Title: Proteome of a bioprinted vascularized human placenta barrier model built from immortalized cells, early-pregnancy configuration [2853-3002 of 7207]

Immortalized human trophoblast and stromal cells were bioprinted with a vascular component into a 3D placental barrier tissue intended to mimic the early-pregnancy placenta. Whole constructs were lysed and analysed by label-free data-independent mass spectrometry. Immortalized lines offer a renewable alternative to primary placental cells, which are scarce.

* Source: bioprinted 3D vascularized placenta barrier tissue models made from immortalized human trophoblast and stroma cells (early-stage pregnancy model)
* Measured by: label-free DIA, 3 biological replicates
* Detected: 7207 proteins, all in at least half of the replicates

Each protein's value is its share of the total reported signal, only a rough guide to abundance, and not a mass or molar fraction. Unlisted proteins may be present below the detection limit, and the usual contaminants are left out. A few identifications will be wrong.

RNA-binding protein 14 (RBM14): 32 ppm; Arf-GAP domain and FG repeat-containing protein 1 (AGFG1): 32 ppm; Inactive C-alpha-formylglycine-generating enzyme 2 (SUMF2): 32 ppm; Peptidyl-prolyl cis-trans isomerase-like 4 (PPIL4): 32 ppm; Glycerophosphodiester phosphodiesterase 1 (GDE1): 32 ppm; Calcium homeostasis endoplasmic reticulum protein (CHERP): 32 ppm; Tyrosine-protein kinase Lyn (LYN): 32 ppm; Glutamine synthetase (GLUL): 32 ppm; Epididymis-specific alpha-mannosidase (MAN2B2): 32 ppm; Serine/threonine-protein phosphatase 2A catalytic subunit alpha isoform (PPP2CA): 32 ppm.
Tetratricopeptide repeat protein 38 (TTC38): 32 ppm; Butyrophilin subfamily 2 member A1 (BTN2A1): 32 ppm; Vascular endothelial growth factor receptor 3 (FLT4): 32 ppm; tRNA (guanine(6)-N(2))-methyltransferase THUMP3 (THUMPD3): 32 ppm; Large ribosomal subunit protein bL12m (MRPL12): 32 ppm; TGF-beta-activated kinase 1 and MAP3K7-binding protein 1 (TAB1): 32 ppm; GTPase IMAP family member 8 (GIMAP8): 32 ppm; Erbin (ERBIN): 32 ppm; Ubiquitin carboxyl-terminal hydrolase 28 (USP28): 32 ppm; ER membrane protein complex subunit 8 (EMC8): 32 ppm.
RNA-binding protein 8A (RBM8A): 32 ppm; Adipocyte enhancer-binding protein 1 (AEBP1): 32 ppm; ATP synthase peripheral stalk subunit F6, mitochondrial (ATP5PF): 32 ppm; DNA repair protein XRCC1 (XRCC1): 32 ppm; Bone marrow stromal antigen 2 (BST2): 32 ppm; Semaphorin-4C (SEMA4C): 32 ppm; Calcium/calmodulin-dependent protein kinase type II subunit gamma (CAMK2G): 32 ppm; Deoxycytidylate deaminase (DCTD): 32 ppm; Testis-expressed protein 264 (TEX264): 32 ppm; Ubiquitin-like-conjugating enzyme ATG3 (ATG3): 32 ppm.
Conserved oligomeric Golgi complex subunit 1 (COG1): 32 ppm; Mitochondrial dicarboxylate carrier (SLC25A10): 32 ppm; Succinate dehydrogenase cytochrome b560 subunit, mitochondrial (SDHC): 32 ppm; Protein O-glucosyltransferase 1 (POGLUT1): 32 ppm; Serine/threonine-protein phosphatase 6 catalytic subunit (PPP6C): 32 ppm; Nucleoporin SEH1 (SEH1L): 32 ppm; Ras-related protein Rab-32 (RAB32): 32 ppm; Leucine-rich repeat protein SHOC-2 (SHOC2): 32 ppm; Clathrin light chain A (CLTA): 32 ppm; Very low-density lipoprotein receptor (VLDLR): 32 ppm.
Charged multivesicular body protein 4b (CHMP4B): 32 ppm; Receptor-interacting serine/threonine-protein kinase 1 (RIPK1): 32 ppm; Sorting nexin-17 (SNX17): 32 ppm; Mitochondrial glutamate carrier 1 (SLC25A22): 32 ppm; ATP-dependent RNA helicase DHX8 (DHX8): 32 ppm; 45 kDa calcium-binding protein (SDF4): 32 ppm; NADH dehydrogenase [ubiquinone] 1 alpha subcomplex subunit 12 (NDUFA12): 32 ppm; Acyl-protein thioesterase 2 (LYPLA2): 32 ppm; Integrator complex subunit 13 (INTS13): 32 ppm; Endophilin-B1 (SH3GLB1): 32 ppm.
La-related protein 4B (LARP4B): 32 ppm; Nucleolar transcription factor 1 (UBTF): 32 ppm; Programmed cell death protein 10 (PDCD10): 31 ppm; NCK-interacting protein with SH3 domain (NCKIPSD): 31 ppm; EKC/KEOPS complex subunit TP53RK (TP53RK): 31 ppm; Microsomal glutathione S-transferase 2 (MGST2): 31 ppm; BAR/IMD domain-containing adapter protein 2 (BAIAP2): 31 ppm; TBC1 domain family member 2A (TBC1D2): 31 ppm; Pyrroline-5-carboxylate reductase 1, mitochondrial (PYCR1): 31 ppm; Nectin-4 (NECTIN4): 31 ppm.
Interferon-induced 35 kDa protein (IFI35): 31 ppm; Apoptotic protease-activating factor 1 (APAF1): 31 ppm; Chloride channel CLIC-like protein 1 (CLCC1): 31 ppm; Protein kinase C delta type (PRKCD): 31 ppm; Kinetochore protein NDC80 homolog (NDC80): 31 ppm; Protein NEDD1 (NEDD1): 31 ppm; Inosine triphosphate pyrophosphatase (ITPA): 31 ppm; Ubiquitin carboxyl-terminal hydrolase isozyme L3 (UCHL3): 31 ppm; Mitochondrial calcium uniporter regulator 1 (MCUR1): 31 ppm; N-acetylglucosamine-6-phosphate deacetylase (AMDHD2): 31 ppm.
Complex I assembly factor TIMMDC1, mitochondrial (TIMMDC1): 31 ppm; Tubulin-specific chaperone C (TBCC): 31 ppm; Double-stranded RNA-binding protein Staufen homolog 1 (STAU1): 31 ppm; Guanine nucleotide-exchange factor SEC12 (PREB): 31 ppm; UBX domain-containing protein 6 (UBXN6): 31 ppm; PAX3- and PAX7-binding protein 1 (PAXBP1): 31 ppm; Cyclin-Y (CCNY): 31 ppm; Nucleolysin TIAR (TIAL1): 31 ppm; Beta-mannosidase (MANBA): 31 ppm; Probable ATP-dependent RNA helicase DDX41 (DDX41): 31 ppm.
Arginine and glutamate-rich protein 1 (ARGLU1): 31 ppm; Coiled-coil domain-containing protein 6 (CCDC6): 31 ppm; Crk-like protein (CRKL): 31 ppm; ARF GTPase-activating protein GIT2 (GIT2): 31 ppm; Junctional adhesion molecule C (JAM3): 31 ppm; Very long chain fatty acid elongase 1 (ELOVL1): 31 ppm; Protein Njmu-R1 (C17orf75): 31 ppm; Epidermal growth factor receptor kinase substrate 8 (EPS8): 31 ppm; Ras-related protein Rab-4A (RAB4A): 31 ppm; Lys-63-specific deubiquitinase BRCC36 (BRCC3): 31 ppm.
Nuclear receptor coactivator 5 (NCOA5): 31 ppm; Voltage-dependent calcium channel subunit alpha-2/delta-1 (CACNA2D1): 31 ppm; Sphingomyelin phosphodiesterase 4 (SMPD4): 31 ppm; Spermatogenesis-defective protein 39 homolog (VIPAS39): 31 ppm; Inositol 1,4,5-trisphosphate receptor-interacting protein (ITPRIP): 31 ppm; Glucosamine-6-phosphate deaminase 2 (GNPDA2): 31 ppm; Ran-binding protein 6 (RANBP6): 31 ppm; Eukaryotic elongation factor 2 kinase (EEF2K): 31 ppm; Phosphoserine phosphatase (PSPH): 31 ppm; Rho GTPase-activating protein 35 (ARHGAP35): 30 ppm.
Ubiquitin carboxyl-terminal hydrolase 19 (USP19): 30 ppm; Tolloid-like protein 1 (TLL1): 30 ppm; WD repeat-containing protein 70 (WDR70): 30 ppm; Histone deacetylase 2 (HDAC2): 30 ppm; Prothymosin alpha (PTMA): 30 ppm; Proteasome subunit beta type-6 (PSMB6): 30 ppm; 1-phosphatidylinositol 4,5-bisphosphate phosphodiesterase delta-1 (PLCD1): 30 ppm; Actin-related protein 2/3 complex subunit 5-like protein (ARPC5L): 30 ppm; Inner nuclear membrane protein Man1 (LEMD3): 30 ppm; Protein O-glucosyltransferase 2 (POGLUT2): 30 ppm.
Eukaryotic translation initiation factor 4B (EIF4B): 30 ppm; Phosphatidylinositol 4-phosphate 5-kinase type-1 alpha (PIP5K1A): 30 ppm; 60S ribosomal export protein NMD3 (NMD3): 30 ppm; Dihydroxyacetone phosphate acyltransferase (GNPAT): 30 ppm; Glia-derived nexin (SERPINE2): 30 ppm; U6 snRNA-associated Sm-like protein LSm6 (LSM6): 30 ppm; Glutamyl-tRNA(Gln) amidotransferase subunit A, mitochondrial (QRSL1): 30 ppm; Lipid scramblase CLPTM1L (CLPTM1L): 30 ppm; Tapasin-related protein (TAPBPL): 30 ppm; Nucleolar protein 11 (NOL11): 30 ppm.
Serine/threonine-protein kinase 38 (STK38): 30 ppm; Angiomotin (AMOT): 30 ppm; TATA-binding protein-associated factor 172 (BTAF1): 30 ppm; Constitutive coactivator of peroxisome proliferator-activated receptor gamma (FAM120B): 30 ppm; Synaptojanin-2-binding protein (SYNJ2BP): 30 ppm; Pleckstrin homology-like domain family B member 3 (PHLDB3): 30 ppm; Receptor-type tyrosine-protein phosphatase epsilon (PTPRE): 30 ppm; RAC-alpha serine/threonine-protein kinase (AKT1): 30 ppm; Large ribosomal subunit protein mL37 (MRPL37): 30 ppm; Ataxin-2 (ATXN2): 30 ppm.
Peptidyl-tRNA hydrolase 2, mitochondrial (PTRH2): 30 ppm; Large ribosomal subunit protein bL20m (MRPL20): 30 ppm; Rapamycin-insensitive companion of mTOR (RICTOR): 30 ppm; Arf-GAP with Rho-GAP domain, ANK repeat and PH domain-containing protein 1 (ARAP1): 30 ppm; E3 ubiquitin-protein ligase UBR5 (UBR5): 30 ppm; REST corepressor 1 (RCOR1): 30 ppm; LIM and cysteine-rich domains protein 1 (LMCD1): 30 ppm; Hedgehog-interacting protein (HHIP): 30 ppm; Kinase suppressor of Ras 1 (KSR1): 30 ppm; Matrix-remodeling-associated protein 5 (MXRA5): 30 ppm.
Insulin-like growth factor 1 receptor (IGF1R): 30 ppm; Latexin (LXN): 30 ppm; Protein kinase C iota type (PRKCI): 30 ppm; Vacuolar protein-sorting-associated protein 25 (VPS25): 30 ppm; Retinoid-inducible serine carboxypeptidase (SCPEP1): 29 ppm; Histone PARylation factor 1 (HPF1): 29 ppm; Pseudouridylate synthase 1 homolog (PUS1): 29 ppm; Serine/threonine-protein kinase 4 (STK4): 29 ppm; Vacuole membrane protein 1 (VMP1): 29 ppm; Vesicle-associated membrane protein 3 (VAMP3): 29 ppm.